Zfand3 (AN1-type zinc finger protein 3) in Rattus norvegicus [Q5U2M7]

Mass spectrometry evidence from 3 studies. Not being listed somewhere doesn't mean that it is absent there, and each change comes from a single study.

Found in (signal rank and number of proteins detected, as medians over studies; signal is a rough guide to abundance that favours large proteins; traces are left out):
- PC12 cells; #2500 of 3900 (1 study)
- heart primordium; #3600 of 7200 (1 study)
- primitive heart tube; #4400 of 7100 (1 study)

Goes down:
- thapsigargin 200 nM (16 h) vs untreated [rat INS-1E insulinoma cells]: 2.5-fold (n=2)